## A-to-I RNA editing regulator adr-1 (adr-1) in Caenorhabditis elegans

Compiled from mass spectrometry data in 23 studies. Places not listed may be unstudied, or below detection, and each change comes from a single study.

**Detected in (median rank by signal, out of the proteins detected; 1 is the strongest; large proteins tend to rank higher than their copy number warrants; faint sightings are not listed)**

embryo	rank 570 of 1900 (1 study)
whole animal	rank 1000 of 5000 (3 studies, 540 to 1200)
gonad	rank 730 of 2500 (1 study)
L4 larva	rank 1400 of 6000 (1 study)
larva	rank 1100 of 3300 (1 study)
whole organism	rank 1300 of 4100 (6 studies, 850 to 1700)
dauer larva	rank 1400 of 3100 (1 study)
whole body	rank 1800 of 5200 (6 studies, 970 to 2800)
young adult	rank 2200 of 5200 (2 studies, 1400 to 3000)

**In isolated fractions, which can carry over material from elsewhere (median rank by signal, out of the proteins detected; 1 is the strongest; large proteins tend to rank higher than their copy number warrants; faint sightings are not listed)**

whole animal, insoluble fraction	rank 810 of 3900 (1 study)
whole-animal lysate, insoluble fraction	rank 710 of 2700 (1 study)
L4 larva, mitochondria	rank 1100 of 5900 (1 study)
whole animal, polysomes	rank 830 of 2900 (1 study)

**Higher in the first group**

day 6 vs day 0, wild type, in insoluble protein aggregates from Caenorhabditis elegans: 1.9x (n=3)
added Hsp16.2 vs no added chaperone, in insoluble fraction of lysate from non-synchronized hsp-17 deletion Caenorhabditis elegans heated at 37 °C: 1.9x (n=4)

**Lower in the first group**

added Hsp17 vs no added chaperone, in soluble fraction of lysate from non-synchronized hsp-17 deletion Caenorhabditis elegans heated at 37 °C: 1.7x (n=4)
added Sip1 vs no added chaperone, in insoluble fraction of lysate from non-synchronized hsp-17 deletion Caenorhabditis elegans heated at 37 °C: 1.6x (n=4)

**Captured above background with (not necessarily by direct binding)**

gfp::lin-41 mRNA pulldown vs no-target control, in RNA pull-downs from UV-crosslinked young adult Caenorhabditis elegans lysates: quantified only in gfp::lin-41 mRNA (n=3)
gld-1::gfp mRNA pulldown vs no-target control, in RNA pull-downs from UV-crosslinked young adult Caenorhabditis elegans lysates: quantified only in gld-1::gfp mRNA (n=3)
UV-crosslinked vs non-crosslinked oligo(dT) capture, wild type, in oligo(dT) pull-downs from young adult wild-type Caenorhabditis elegans worms: 8.4x (n=2)
UV-crosslinked vs non-crosslinked oligo(dT) capture, vhl-1(ok161) mutant, in oligo(dT) pull-downs from young adult vhl-1(ok161) mutant Caenorhabditis elegans worms: 7.7x (n=2)

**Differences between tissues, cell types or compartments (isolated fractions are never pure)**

gonad vs intestine, single-worm tissue, in Caenorhabditis elegans: 26x higher (n=6)
gonad vs intestine, tissue pooled from five worms, in Caenorhabditis elegans: 5.2x higher (n=4)